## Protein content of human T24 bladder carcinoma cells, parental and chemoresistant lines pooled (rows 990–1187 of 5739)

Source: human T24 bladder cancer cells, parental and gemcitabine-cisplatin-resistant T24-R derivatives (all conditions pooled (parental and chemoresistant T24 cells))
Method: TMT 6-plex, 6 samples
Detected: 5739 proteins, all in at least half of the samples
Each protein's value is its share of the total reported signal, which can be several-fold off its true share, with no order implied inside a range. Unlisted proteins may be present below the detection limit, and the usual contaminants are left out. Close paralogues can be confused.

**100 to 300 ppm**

A0A140VK46 Proteasome subunit beta
A0A140VK65 Vacuolar proton pump subunit B
A0A140VK76 Testis secretory sperm-binding protein Li 203a
A0A1U9X8J2 Superkiller complex protein 2
A0A1U9X982 PRRC2A
A0A8I5KWQ7 FERM domain-containing protein
ABCF3
ACAT2
AHCTF1
AIMP1
AIP
AK1
APPL1
APRT
AQR
ARAP1
ATL3
ATP1B3
ATP5PB
ATP5PO
ATP6V0D1
ATXN10
B2RB90 Glutamine--fructose-6-phosphate transaminase (isomerizing)
B3KNB9 HBS1-like protein
B3KNH5 cDNA FLJ14622 fis, clone NT2RP2000147, highly similar to Adaptor-related protein complex 1 mu-1 subunit
B4DJ30 cDNA FLJ61290, highly similar to Neutral alpha-glucosidase AB
B4DMD3 cDNA FLJ58174, highly similar to WW domain-binding protein 11
BAZ1A
BCCIP
BIRC6
BUB3
CAB39
CAP1
CAPZA1
CBX5
CCAR2
CCDC6
CD59
CDC27
CDK11B
CENPF
CFL2
CHCHD3
CHMP4B
CIAPIN1
CLASP1
CLASP2
CLIP2
CLTA
CMBL
CORO1B
COX4I1
COX5A
CPSF7
CS
CSNK2A1
CSNK2B
CUL5
CWF19L1
DARS2
DCTN3
DDX20
DDX39A
DDX41
DHX37
DKFZp686A111
DNAJC9
DNTTIP2
DOCK9
DSG2
DTYMK
EHBP1L1
EIF2B1
EIF6
ELAVL1
EMD
ENO2
ERCC6L
ERP44
ESF1
EXOC7
FAM49B
FKBP15
FXR2
GATAD2A
GPD2
GPS1
GRB2
GRHPR
GSTM3
GTF2F2
H3C15
HEL-75
HEL-S-71
HEL20
HERC2
HNRNPA0
HUWE1
IDI1
IGF2BP3
IKBIP
LANCL1
LARP4
LIG1
LONP1
LYAR
MAGED2
MAN2A1
MAP4
MAPK1
MARCKS
MCCC2
ME2
MICAL2
MOV10
MTR
MYO18A
NAE1
NCBP1
NDUFS2
NELFB
NHERF1
NIFK
NME1-NME2
NMT1
NOL11
NSDHL
NUP160
OCRL
PDPR
PELP1
PIK3C2A
PLOD3
PPA2
PRPF31
PSAT1
PSMA2
PSMD8
PSMD9
Q53HQ0 Flotillin
Q8IUB0 CTCL tumor antigen HD-CL-08
Q9BQD0 NLN protein
RABEP1
RAI14
RBM17
RBM25
RFC1
RFC4
RIPOR1
RMDN1
RNF20
RNMT
RPL21
RPL27A
RPL30
RPS15A
RPS23
RPS27
RPS28
RSU1
RTF1
RUFY1
S100A13
SACM1L
SCFD1
SEPT7
SIN3A
SLFN5
SMARCC1
SMARCC2
SNRPB
SRI
SRM
STK10
STXBP3
SUI1
THOC5
TMED10
TMX3
TNPO3
TRRAP
TTC1
TTLL12
UBAP2
UBE2I
UBE2L3
UBR5
UROD
USP24
VAC14
VASP
VDAC3
WDHD1
WDR36
WDR44
ZC3HAV1
ZMPSTE24
ZNF638